**I79_006877, WD repeat-containing protein 3 in Cricetulus griseus**

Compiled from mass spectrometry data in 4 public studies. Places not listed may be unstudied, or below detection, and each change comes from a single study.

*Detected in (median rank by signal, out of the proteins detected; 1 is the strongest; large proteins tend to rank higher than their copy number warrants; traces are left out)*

* CHO-K1GS cells — no. 1200 of 4700 (1 study)
* V79 cells — no. 920 of 2200 (1 study)
* CHO-K1 cells — no. 1800 of 4400 (3 studies, 1100 to 2600)